== Cricetulus griseus I79_023509 (Aconitate hydratase, mitochondrial) ==

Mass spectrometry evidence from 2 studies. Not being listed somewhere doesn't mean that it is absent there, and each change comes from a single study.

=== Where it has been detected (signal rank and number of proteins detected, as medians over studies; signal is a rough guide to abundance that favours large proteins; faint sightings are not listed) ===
• CHO cells	rank 84 of 1100 (1 study)

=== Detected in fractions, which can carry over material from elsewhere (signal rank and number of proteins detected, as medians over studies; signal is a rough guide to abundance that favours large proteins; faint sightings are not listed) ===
• CHO cells, subcellular fractions pooled	rank 81 of 4600 (1 study)

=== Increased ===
• CHO DP-12 cells in fed-batch suspension culture, day 6 | concentrated feed (hyperosmolality) vs control medium addition, day 6 | 1.8x (n=4)
• CHO DP-12 cells in fed-batch suspension culture, day 8 | concentrated feed (hyperosmolality) vs control medium addition, day 8 | 1.9x (n=4)